Title: ponzr1 (Plac8 onzin-related protein 1), Danio rerio [E7F147]

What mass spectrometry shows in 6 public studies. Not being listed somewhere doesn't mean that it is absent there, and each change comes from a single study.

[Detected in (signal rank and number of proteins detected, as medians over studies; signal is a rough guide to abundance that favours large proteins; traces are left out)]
- heart atrium  no. 360 of 830 (1 study)
- liver  no. 1400 of 5200 (1 study)
- gastrointestinal tract  no. 830 of 1700 (1 study)
- atrium  no. 1800 of 5300 (1 study)
- endothelial cells  no. 1200 of 2000 (1 study)
- ventricle  no. 2000 of 5000 (1 study)
- larval trunk  no. 4700 of 6800 (1 study)